## 60S ribosomal protein L13 (GLYMA_16G106300) in Glycine max

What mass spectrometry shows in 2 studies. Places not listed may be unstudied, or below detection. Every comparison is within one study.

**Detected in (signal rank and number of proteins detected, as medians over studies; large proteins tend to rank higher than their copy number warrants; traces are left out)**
- tofu	no. 150 of 1300 (1 study)
- tempeh (microbial community with Glycine max)	no. 180 of 1100 (1 study)
- miso (microbial community with Glycine max)	no. 230 of 1200 (1 study)
- leaf	no. 1600 of 7200 (1 study)